## CAR 16:1

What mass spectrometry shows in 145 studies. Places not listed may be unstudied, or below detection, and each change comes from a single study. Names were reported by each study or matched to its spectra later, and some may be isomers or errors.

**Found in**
- blood plasma (Homo sapiens): 18 studies
- liver (Mus musculus): 15 studies
- blood serum (Homo sapiens): 12 studies
- blood plasma (Mus musculus): 9 studies
- blood serum (Mus musculus): 8 studies
- brain (Mus musculus): 6 studies
- heart (Mus musculus): 6 studies
- feces (Mus musculus): 4 studies
- kidney (Mus musculus): 4 studies
- skeletal muscle (Mus musculus): 4 studies
- lung (Mus musculus): 4 studies
- left ventricle (Homo sapiens): 3 studies
- cerebral cortex (Mus musculus): 3 studies
- bone marrow-derived macrophages (Mus musculus): 3 studies
- blood serum (Rattus norvegicus): 3 studies
- liver (Rattus norvegicus): 3 studies
- blood plasma (Rattus norvegicus): 3 studies
- larva (Danio rerio): 2 studies
- blood (Homo sapiens): 2 studies
- cerebrospinal fluid (Homo sapiens): 2 studies
- A375 cells (Homo sapiens): 2 studies
- ear skin (Mus musculus): 2 studies
- bone marrow (Mus musculus): 2 studies
- CD8 T cells (Mus musculus): 2 studies
- soleus muscle (Mus musculus): 2 studies
- hippocampus (Mus musculus): 2 studies
- hippocampus (Rattus norvegicus): 2 studies
- blood serum (Bos taurus): 1 study
- skeletal muscle (Danio rerio): 1 study
- embryo (Danio rerio): 1 study
- head (Drosophila melanogaster): 1 study
- HEK293 cells (Homo sapiens): 1 study
- SKOV3IP1 cells (Homo sapiens): 1 study
- glioma neurospheres (Homo sapiens): 1 study
- urine (Homo sapiens): 1 study
- GSC 8-11 cells (Homo sapiens): 1 study
- skeletal muscle (Homo sapiens): 1 study
- muscle (Homo sapiens): 1 study
- blood serum (Homo sapiens with Plasmodium falciparum): 1 study
- fibroblasts (Homo sapiens): 1 study
- platelets (Homo sapiens): 1 study
- OVCAR-8 cells (Homo sapiens): 1 study
- NCI/ADR-RES cells (Homo sapiens): 1 study
- subcutaneous adipose tissue (Homo sapiens): 1 study
- visceral adipose tissue (Homo sapiens): 1 study
- jejunum lumen (Homo sapiens): 1 study
- induced pluripotent stem cells (Homo sapiens): 1 study
- pluripotent stem cells (Homo sapiens): 1 study
- definitive endoderm (Homo sapiens): 1 study
- anterior foregut endoderm (Homo sapiens): 1 study
- lung progenitor cells (Homo sapiens): 1 study
- HCT116 cells (Homo sapiens): 1 study
- HOG cells (Homo sapiens): 1 study
- bone (Homo sapiens): 1 study
- neutrophils (Homo sapiens): 1 study
- BT-474 cells (Homo sapiens): 1 study
- CAL-120 cells (Homo sapiens): 1 study
- MCF7 cells (Homo sapiens): 1 study
- MIA PaCa-2 cells (Homo sapiens): 1 study
- iPSC-derived microglia (Homo sapiens): 1 study
- A375-VR cells (Homo sapiens): 1 study
- HEK293T cells (Homo sapiens): 1 study
- red blood cells (Homo sapiens): 1 study
- MDS-L cells (Homo sapiens): 1 study
- adrenal gland (Mus musculus): 1 study
- brown adipose tissue (Mus musculus): 1 study
- eye (Mus musculus): 1 study
- testis (Mus musculus): 1 study
- quadriceps muscle (Mus musculus): 1 study
- cecal contents (Mus musculus): 1 study
- cecal contents (Mus musculus with Clostridioides difficile): 1 study
- epididymal adipose tissue (Mus musculus): 1 study
- small intestine contents (Mus musculus): 1 study
- soft tissue sarcoma (Mus musculus): 1 study
- cerebellum (Mus musculus): 1 study
- hypothalamus (Mus musculus): 1 study
- medulla (Mus musculus): 1 study
- midbrain (Mus musculus): 1 study
- olfactory bulb (Mus musculus): 1 study
- pons (Mus musculus): 1 study
- thalamus (Mus musculus): 1 study
- basal ganglia (Mus musculus): 1 study
- red blood cells (Mus musculus): 1 study
- duodenum (Mus musculus): 1 study
- skeletal muscle (tibialis anterior) (Mus musculus): 1 study
- skeletal muscle (upper arm) (Mus musculus): 1 study
- retina (Mus musculus): 1 study
- intestinal epithelial cells (Mus musculus): 1 study
- kidney epithelial cells (Mus musculus): 1 study
- macrophages (Mus musculus): 1 study
- blood CD8+ T cells (Mus musculus): 1 study
- spleen and lymph node CD8+ T cells (Mus musculus): 1 study
- peripheral blood mononuclear cells (Mus musculus): 1 study
- spleen macrophages (Mus musculus): 1 study
- liver macrophages (Mus musculus): 1 study
- lung (Mus musculus with Mycobacterium tuberculosis): 1 study
- small intestine (Mus musculus): 1 study
- adipose tissue (Mus musculus): 1 study
- CAR-T cells (Mus musculus): 1 study
- inguinal adipose tissue (Mus musculus): 1 study
- perigonadal adipose tissue (Mus musculus): 1 study
- spleen (Mus musculus): 1 study
- liver tumor (Mus musculus): 1 study
- extensor digitorum longus muscle (Mus musculus): 1 study
- cerebrum (Mus musculus): 1 study
- small cell lung cancer cells (Mus musculus): 1 study
- blood serum (Oncorhynchus mykiss): 1 study
- intestine (Rattus norvegicus): 1 study
- gastrocnemius muscle (Rattus norvegicus): 1 study
- heart (Rattus norvegicus): 1 study
- kidney (Rattus norvegicus): 1 study
- lung (Rattus norvegicus): 1 study
- brown adipose tissue (Rattus norvegicus): 1 study
- white adipose tissue (Rattus norvegicus): 1 study

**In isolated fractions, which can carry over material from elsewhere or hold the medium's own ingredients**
- endometrial mesenchymal stem cells, culture medium (Homo sapiens): 1 study
- skeletal muscle, mitochondria (Homo sapiens): 1 study
- BT-474 cells, culture medium (Homo sapiens): 1 study
- heart interstitial fluid, interstitial fluid (Mus musculus): 1 study
- kidney interstitial fluid, interstitial fluid (Mus musculus): 1 study
- liver interstitial fluid, interstitial fluid (Mus musculus): 1 study
- lung interstitial fluid, interstitial fluid (Mus musculus): 1 study
- skeletal muscle, mitochondria (Mus musculus): 1 study
- kidney cortex, mitochondria (Rattus norvegicus): 1 study

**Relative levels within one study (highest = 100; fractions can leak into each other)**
- Mus musculus: basal ganglia 100, thalamus 85, medulla 68, hippocampus 58, down to midbrain 33
- Mus musculus: heart 100, kidney 11, liver 10, lung 9
- Mus musculus: heart interstitial fluid interstitial fluid 100, kidney interstitial fluid interstitial fluid 29, lung interstitial fluid interstitial fluid 15, liver interstitial fluid interstitial fluid 8

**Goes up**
- stage 1 breast cancer vs healthy controls — blood plasma of women with breast cancer vs blood plasma of women — 1.5x (n=19)
- immediately after 90-minute run vs before run — plasma of young adult volunteers — 2.3x (n=19)
- 60 min after 90-minute run vs before run — plasma of young adult volunteers — 1.8x (n=19)
- 4°C vs room temperature exposure for 6 h, fasted — plasma of adult male C57BL/6 mice fasted for 6 h — 1.5x (n=20)
- whole-body Gclc knockout vs wild type, both tamoxifen-treated — serum of adult mice — 2.4x (n=4)
- immediately after race walking vs before exercise — serum of male student race walkers — 2.3x (n=19)
- immediately after race walk vs before race walk — serum of male student race-walking athletes — 2.4x (n=19)
- low-fiber purified diet vs chow, both with anti-PD-1 — serum of female C57BL/6J mice bearing subcutaneous tumors — 2.6x (n=8)
- gallstone disease with Liver-Gallbladder Damp-Heat syndrome vs healthy — serum of adult humans with gallstone disease vs serum of adult humans — 2.1x (n=28)
- LPS priming and ATP stimulation vs untreated — bone marrow-derived macrophages from mice, cultured with L929-conditioned medium — 2.2x (n=4)
- JX06 vs no JX06, both LPS-primed and ATP-stimulated — bone marrow-derived macrophages from mice, cultured with L929-conditioned medium — 1.8x (n=4)
- 40 uM Fasnall vs untreated — human BT-474 breast cancer cells (intracellular metabolites) — 1.7x (n=3)
- Spade vs wild type at 10 weeks — ear skin of mice at 10 weeks of age — 2.6x (n=3)
- IDH1 knockdown vs no knockdown — glioma tumor neurospheres grown in culture — 2.1x (n=5)
- Fasnall (6 h) vs control — heart of adult female NSG mice — 2.2x (n=3)
- Dars2 knockout vs control, both Dars2 fl/fl mice given tamoxifen — intestinal epithelial cells from the proximal small intestine of adult Dars2 fl/fl mice — 1.6x (n=8)
- Fh1 knockout vs Fh1 floxed, both with Cas9 only — Fh1 floxed mouse kidney epithelial cells expressing Cas9 — 2.4x (n=3)
- Hira guide RNA sg1Hira vs Cas9 only, in Fh1 knockout cells — Fh1 floxed mouse kidney epithelial cells expressing Cas9 — 6.8x (n=3)
- ndufs2-/- vs wild type — whole 7-day-old zebrafish larvae — 2.4x (n=3)
- aged (112 weeks) vs young (8 weeks) — liver of male C57BL/6J mice — 1.9x (n=5)
- maternal LPS (5 h) vs vehicle — liver of female fetuses of C57BL/6JRj mice at gestation day 17 — 1.6x (n=8)
- maternal LPS (12 h) vs vehicle — liver of female fetuses of C57BL/6JRj mice at gestation day 17 — 1.6x (n=8)
- LPS (5 h) vs vehicle — liver of pregnant mice at gestational day 17 — 2.4x (n=7)
- Fasnall (15 min) vs control — liver of adult female NSG mice — 2.2x (n=3)
- Fasnall (1 h) vs control — liver of adult female NSG mice — 3x (n=3)
- Fasnall (6 h) vs control — liver of adult female NSG mice — 2.5x (n=3)
- beta-thalassemia model vs wild type — liver of aged mice vs liver of aged C57BL/6 mice — 1.8x (n=9)
- GalNAc-siChREBP vs GalNAc-siCtrl — liver of male obese-prone CD Sprague Dawley rats fed a high-fat/high-sucrose diet — 3.4x (n=4)
- 4 weeks after Mycobacterium tuberculosis infection vs uninfected — lung of adult female BALB/c mice — 1.6x (n=6)
- 12 weeks after Mycobacterium tuberculosis infection vs uninfected — lung of adult female BALB/c mice — 2.4x (n=5)
- 4 °C without agitation vs 22 °C with agitation, day 14 of storage — donated human platelet concentrates in plasma — 1.6x (n=8)
- treated diabetic vs untreated diabetic — soleus muscle of mice — 2.7x (n=5)
- Berkeley sickle cell disease vs wild type — CD11b-positive macrophages isolated from spleen of female mice — 2.8x (n=10)
- dnPI3K transgene (heterozygous) vs non-transgenic, females — ventricles of approximately 20-week-old female FVB/N mice — 1.6x (n=10)

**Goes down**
- caloric restriction vs no restriction — blood plasma of LDLR-/- mice fed a high-fat high-sucrose diet — 2.2x (n=5)
- male vs female, sedentary controls — blood plasma of adult male F344 rats vs blood plasma of adult female F344 rats — 2.9x (n=5)
- Crohn disease vs non-IBD controls — serum of adult people — 2.6x (n=20)
- Plasmodium falciparum malaria vs before infection — serum of children — 1.9x (n=99)
- 5 uM TVB-2640 (24 h) vs DMSO control — human BT-474 breast cancer cells — 9.4x (n=3)
- 5 uM TVB-3166 (24 h) vs DMSO control — human BT-474 breast cancer cells — 7.5x (n=3)
- phosphoethanolamine (3 days) vs control medium — activated OT-I CD8+ T cells from mice expanded in culture — 1.7x (n=5)
- phosphoethanolamine (5 days) vs control medium — activated OT-I CD8+ T cells from mice expanded in culture — 2.5x (n=5)
- ACADM knockdown (shACADM4) vs scrambled shRNA — human GSC 8-11 glioblastoma stem-like cells — 3.2x (n=4, technical repeats)
- ACADM shRNA knockdown vs scrambled shRNA — human GSC 8-11 glioma stem cells — 2.5x (n=4, technical repeats)
- VLCAD knockout vs wild type, both on chow diet and fed — hearts of seven-month-old male mice on a chow diet, fed — 2.9x (n=9)
- Fh1 knockout vs Fh1 floxed, both with Cas9 only — Fh1 floxed mouse kidney epithelial cells expressing Cas9 — 3x (n=3)
- 10 Gy irradiation vs not irradiated, after saline infusion — red blood cells of mice — 2.1x (n=4)
- high vs low adipose fatty acid release rate — skeletal muscle biopsies from obese adults — 2.5x (n=8)

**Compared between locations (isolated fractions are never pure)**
- cerebellum vs cerebral cortex — brain regions of 92-week-old wild-type C57BL/6N mice — 1.7x lower (n=16)
- kidney vs heart — Mus musculus — 12x lower (n=8)
- kidney vs heart interstitial fluid — Mus musculus interstitial fluid — 4.2x lower (n=8)
- liver vs heart — Mus musculus — 12x lower (n=8)
- liver vs heart interstitial fluid — Mus musculus interstitial fluid — 16x lower (n=8)
- lung vs heart — Mus musculus — 10x lower (n=7)
- lung vs heart interstitial fluid — Mus musculus interstitial fluid — 4.6x lower (n=8)